## CELE_F29C4.2 Mitochondrial cytochrome c oxidase subunit VIc/VIIs domain-containing protein, Caenorhabditis elegans

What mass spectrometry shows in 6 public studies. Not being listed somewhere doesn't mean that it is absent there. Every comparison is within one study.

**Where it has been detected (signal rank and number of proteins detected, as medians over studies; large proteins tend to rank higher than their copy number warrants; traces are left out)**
  whole body | #470 of 5100 (3 studies, 110 to 590)
  dauer larva | #1000 of 3100 (1 study)
  larva | #1100 of 3300 (1 study)
  young adult | #1900 of 5400 (1 study)

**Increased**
  daf-2(e1370) vs wild type, both at day 15 of adulthood [whole adult C. elegans worms]: 2x (n=4)

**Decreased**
  UV-B (60 mJ/cm2, 6 h) vs mock treatment [whole L1 larvae of Caenorhabditis elegans lin-52(n771) mutants]: 1.8x (n=5)
  day 5 vs day 1 of adulthood, wild type [whole adult C. elegans worms]: 3.3x (n=4)
  day 15 vs day 1 of adulthood, wild type [whole adult C. elegans worms]: 2.7x (n=4)